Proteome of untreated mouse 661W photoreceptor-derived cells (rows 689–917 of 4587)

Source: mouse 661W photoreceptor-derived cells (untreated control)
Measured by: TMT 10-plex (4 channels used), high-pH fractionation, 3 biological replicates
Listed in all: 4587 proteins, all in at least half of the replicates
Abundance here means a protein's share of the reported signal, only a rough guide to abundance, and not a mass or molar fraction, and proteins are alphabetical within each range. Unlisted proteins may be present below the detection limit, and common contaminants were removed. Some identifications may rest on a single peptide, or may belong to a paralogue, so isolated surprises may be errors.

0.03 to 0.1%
Symbol	Protein name
Acaa1a	3-ketoacyl-CoA thiolase A, peroxisomal
Acadm	Medium-chain specific acyl-CoA dehydrogenase, mitochondrial
Acadsb	Short/branched chain specific acyl-CoA dehydrogenase, mitochondrial
Acat2	Acetyl-CoA acetyltransferase, cytosolic
Adk	Adenosine kinase
Ahnak2	AHNAK nucleoprotein 2
Aip	AH receptor-interacting protein
Ak1	Adenylate kinase isoenzyme 1
Anxa7	Annexin A7
Ap1m1	AP-1 complex subunit mu-1
Aprt	Adenine phosphoribosyltransferase
Atl3	Atlastin-3
Atp2b1	Plasma membrane calcium-transporting ATPase 1
Blvra	Biliverdin reductase A
Bub3	Mitotic checkpoint protein BUB3
C1qbp	Complement component 1 Q subcomponent-binding protein, mitochondrial
C3	Complement C3
Clint1	Clathrin interactor 1
Cnn2	Calponin-2
Comt	Catechol O-methyltransferase
Crk	Adapter molecule crk
Crkl	Crk-like protein
Ctnnd1	Catenin delta-1
Ctps2	CTP synthase 2
Dnm1l	Dynamin-1-like protein
Dock5	Dedicator of cytokinesis protein 5
Eif3d	Eukaryotic translation initiation factor 3 subunit D
Eif3j1	Eukaryotic translation initiation factor 3 subunit J-A
Elob	Elongin-B
Esyt1	Extended synaptotagmin-1
Etfdh	Electron transfer flavoprotein-ubiquinone oxidoreductase, mitochondrial
Farsa	Phenylalanine--tRNA ligase alpha subunit
Gpt2	Alanine aminotransferase 2
Gstm2	Glutathione S-transferase Mu 2
Hadhb	Trifunctional enzyme subunit beta, mitochondrial
Hat1	Histone acetyltransferase type B catalytic subunit
Heatr3	HEAT repeat-containing protein 3
Hnrnph1	Heterogeneous nuclear ribonucleoprotein H
Ivd	Isovaleryl-CoA dehydrogenase, mitochondrial
Kank2	KN motif and ankyrin repeat domain-containing protein 2
Lrrc40	Leucine-rich repeat-containing protein 40
Lrrfip1	Leucine-rich repeat flightless-interacting protein 1
Man2b1	Lysosomal alpha-mannosidase
Map1b	Microtubule-associated protein 1B
Mars1	Methionine--tRNA ligase, cytoplasmic
Mrc2	C-type mannose receptor 2
Myg1	MYG1 exonuclease
Myl12b	Myosin regulatory light chain 12B
Nasp	Nuclear autoantigenic sperm protein
Nploc4	Nuclear protein localization protein 4 homolog
Npm1	Nucleophosmin
Nudcd1	NudC domain-containing protein 1
Ogt	UDP-N-acetylglucosamine--peptide N-acetylglucosaminyltransferase 110 kDa subunit
Oxr1	Oxidation resistance protein 1
Pcmt1	Protein-L-isoaspartate(D-aspartate) O-methyltransferase
Pdcd4	Programmed cell death protein 4
Pfkl	ATP-dependent 6-phosphofructokinase, liver type
Ppfibp1	Liprin-beta-1
Ppp1r12a	Protein phosphatase 1 regulatory subunit 12A
Ppp2r2a	Serine/threonine-protein phosphatase 2A 55 kDa regulatory subunit B alpha isoform
Ppp3r1	Calcineurin subunit B type 1
Ppp6r3	Serine/threonine-protein phosphatase 6 regulatory subunit 3
Prkaca	cAMP-dependent protein kinase catalytic subunit alpha
Prrc2c	Protein PRRC2C
Psap	Prosaposin
Psmb1	Proteasome subunit beta type-1
Ptk7	Inactive tyrosine-protein kinase 7
Rab10	Ras-related protein Rab-10
Rabgap1	Rab GTPase-activating protein 1
Ranbp3	Ran-binding protein 3
Rfc4	Replication factor C subunit 4
Rnpep	Aminopeptidase B
Rpl21	Large ribosomal subunit protein eL21
Rpl22	Large ribosomal subunit protein eL22
Rpl27a	Large ribosomal subunit protein uL15
Rpl35a	Large ribosomal subunit protein eL33
Rpl8	Large ribosomal subunit protein uL2
S100a11	Protein S100-A11
Sacm1l	Phosphatidylinositol-3-phosphatase SAC1
Sdha	Succinate dehydrogenase [ubiquinone] flavoprotein subunit, mitochondrial
Sh3kbp1	SH3 domain-containing kinase-binding protein 1
Shmt1	Serine hydroxymethyltransferase, cytosolic
Snx6	Sorting nexin-6
Spag9	C-Jun-amino-terminal kinase-interacting protein 4
Srp72	Signal recognition particle subunit SRP72
Stk3	Serine/threonine-protein kinase 3
Stub1	E3 ubiquitin-protein ligase CHIP
Tbc1d8b	TBC1 domain family member 8B
Trnt1	CCA tRNA nucleotidyltransferase 1, mitochondrial
Twf1	Twinfilin-1
Txnrd1	Thioredoxin reductase 1, cytoplasmic
Usp7	Ubiquitin carboxyl-terminal hydrolase 7

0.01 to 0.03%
Gene	Description
Acad9	Complex I assembly factor ACAD9, mitochondrial
Aldh1a7	Aldehyde dehydrogenase, cytosolic 1
Aldh6a1	Methylmalonate-semialdehyde/malonate-semialdehyde dehydrogenase [acylating], mitochondrial
Aldh7a1	Alpha-aminoadipic semialdehyde dehydrogenase
Anp32e	Acidic leucine-rich nuclear phosphoprotein 32 family member E
Ap3d1	AP-3 complex subunit delta-1
Apex1	DNA repair nuclease/redox regulator APEX1
Api5	Apoptosis inhibitor 5
Arfip1	Arfaptin-1
Arl3	ADP-ribosylation factor-like protein 3
Bin1	Myc box-dependent-interacting protein 1
Camk2d	Calcium/calmodulin-dependent protein kinase type II subunit delta
Capns1	Calpain small subunit 1
Caprin1	Caprin-1
Cdc42	Cell division control protein 42 homolog
Chd4	Chromodomain-helicase-DNA-binding protein 4
Chmp4b	Charged multivesicular body protein 4b
Clasp1	CLIP-associating protein 1
Colgalt1	Procollagen galactosyltransferase 1
Copg2	Coatomer subunit gamma-2
Cops5	COP9 signalosome complex subunit 5
Coro1c	Coronin-1C
Cotl1	Coactosin-like protein
Cpne1	Copine-1
Cryz	Quinone oxidoreductase
Cul1	Cullin-1
Cul2	Cullin-2
Cycs	Cytochrome c, somatic
Cyrib	CYFIP-related Rac1 interactor B
Dbnl	Drebrin-like protein
Ddost	Dolichyl-diphosphooligosaccharide--protein glycosyltransferase 48 kDa subunit
Ddx6	Probable ATP-dependent RNA helicase DDX6
Diaph1	Protein diaphanous homolog 1
Dlat	Dihydrolipoyllysine-residue acetyltransferase component of pyruvate dehydrogenase complex, mitochondrial
Dnajb11	DnaJ homolog subfamily B member 11
Dnajc13	DnaJ heat shock protein family (Hsp40) member C13
Dpp7	Dipeptidyl peptidase 2
Dync1li2	Cytoplasmic dynein 1 light intermediate chain 2
Echs1	Enoyl-CoA hydratase, mitochondrial
Eif3h	Eukaryotic translation initiation factor 3 subunit H
Eif3i	Eukaryotic translation initiation factor 3 subunit I
Eif5	Eukaryotic translation initiation factor 5
Elp1	Elongator complex protein 1
Erp44	Endoplasmic reticulum resident protein 44
Fam98b	Protein FAM98B
Fhl2	Four and a half LIM domains protein 2
Fkbp1a	Peptidyl-prolyl cis-trans isomerase FKBP1A
Fkbp9	Peptidyl-prolyl cis-trans isomerase FKBP9
Gapvd1	GTPase-activating protein and VPS9 domain-containing protein 1
Gcc2	GRIP and coiled-coil domain-containing protein 2
Glb1	Beta-galactosidase
Glod4	Glyoxalase domain-containing protein 4
Glrx3	Glutaredoxin-3
Gmds	GDP-mannose 4,6 dehydratase
Gnb1	Guanine nucleotide-binding protein G(I)/G(S)/G(T) subunit beta-1
Gns	N-acetylglucosamine-6-sulfatase
Golga3	Golgin subfamily A member 3
Gss	Glutathione synthetase
Gstm5	Glutathione S-transferase Mu 5
Hmox2	Heme oxygenase 2
Hpcal1	Hippocalcin-like protein 1
Impa1	Inositol-1-monophosphatase
Ipo7	Importin-7
Isyna1	Inositol-3-phosphate synthase 1
Letm1	Mitochondrial proton/calcium exchanger protein
Lman1	Protein ERGIC-53
Lrrc47	Leucine-rich repeat-containing protein 47
Lrrc59	Leucine-rich repeat-containing protein 59
Ly75	Lymphocyte antigen 75
Mia3	Transport and Golgi organization protein 1 homolog
Mpst	3-mercaptopyruvate sulfurtransferase
Mtpn	Myotrophin
Naa15	N-alpha-acetyltransferase 15, NatA auxiliary subunit
Nae1	NEDD8-activating enzyme E1 regulatory subunit
Napa	Alpha-soluble NSF attachment protein
Nomo1	BOS complex subunit NOMO1
Nup93	Nuclear pore complex protein Nup93
Osbp	Oxysterol-binding protein 1
Otub1	Ubiquitin thioesterase OTUB1
Pds5b	Sister chromatid cohesion protein PDS5 homolog B
Pgm2	Phosphopentomutase
Pgp	Glycerol-3-phosphate phosphatase
Picalm	Phosphatidylinositol-binding clathrin assembly protein
Pitpnb	Phosphatidylinositol transfer protein beta isoform
Ppp1r7	Protein phosphatase 1 regulatory subunit 7
Prps2	Ribose-phosphate pyrophosphokinase 2
Psmb2	Proteasome subunit beta type-2
Psmd14	26S proteasome non-ATPase regulatory subunit 14
Psmd4	26S proteasome non-ATPase regulatory subunit 4
Psmd8	26S proteasome non-ATPase regulatory subunit 8
Psme2	Proteasome activator complex subunit 2
Ptges3	Prostaglandin E synthase 3
Pycr2	Pyrroline-5-carboxylate reductase 2
Rab5c	Ras-related protein Rab-5C
Rabep2	Rab GTPase-binding effector protein 2
Rac1	Ras-related C3 botulinum toxin substrate 1
Rai14	Ankycorbin
Rcn3	Reticulocalbin-3
Rfc2	Replication factor C subunit 2
Rpl34	Large ribosomal subunit protein eL34
Rpl35	Large ribosomal subunit protein uL29
Rpl38	Large ribosomal subunit protein eL38
Rps10	Small ribosomal subunit protein eS10
Rps24	Small ribosomal subunit protein eS24
Sbds	Ribosome maturation protein SBDS
Scp2	Sterol carrier protein 2
Scrn1	Secernin-1
Sec22b	Vesicle-trafficking protein SEC22b
Sec23a	Protein transport protein Sec23A
Sec23b	Protein transport protein Sec23B
Septin5	Septin-5
Serpinb9	Leukocyte elastase inhibitor
Smc3	Structural maintenance of chromosomes protein 3
Snrnp200	U5 small nuclear ribonucleoprotein 200 kDa helicase
Snx12	Sorting nexin-12
Snx3	Sorting nexin-3
Sord	Sorbitol dehydrogenase
Stat3	Signal transducer and activator of transcription 3
Stxbp1	Syntaxin-binding protein 1
Sub1	Activated RNA polymerase II transcriptional coactivator p15
Sumo3	Small ubiquitin-related modifier 3
Supt5h	Transcription elongation factor SPT5
Syap1	Synapse-associated protein 1
Tln2	Talin-2
Tomm70	Mitochondrial import receptor subunit TOM70
Tpd52l2	Tumor protein D54
Tpm2	Tropomyosin beta chain
Tpm3	Tropomyosin alpha-3 chain
Twf2	Twinfilin-2
Txndc12	Thioredoxin domain-containing protein 12
Ube3a	Ubiquitin-protein ligase E3A
Ube4b	Ubiquitin conjugation factor E4 B
Vdac1	Non-selective voltage-gated ion channel VDAC1
Vps13c	Intermembrane lipid transfer protein VPS13C
Vps4b	Vacuolar protein sorting-associated protein 4B
Xpo5	Exportin-5
Zyx	Zyxin